## LOC100193335 – Ras-related protein RABA2a in Zea mays [B4FEN1]

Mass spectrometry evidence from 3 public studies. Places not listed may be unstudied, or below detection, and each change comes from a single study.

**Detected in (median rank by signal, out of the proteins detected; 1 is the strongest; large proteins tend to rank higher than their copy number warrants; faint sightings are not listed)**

- root (Zea mays with Herbaspirillum seropedicae); rank 140 of 1000 (1 study)
- root; rank 820 of 2200 (1 study)

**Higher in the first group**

- Herbaspirillum seropedicae HRC54 inoculation vs uninoculated — roots of maize seedlings (var. Dekalb 7815) grown in CaCl2 solution — 2× (n=3)

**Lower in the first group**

- live vs autoclaved Andropogon inoculum, both under ambient moisture — roots of greenhouse-grown maize plants inoculated with Andropogon virginicus soil rhizobiota — 2× (n=3)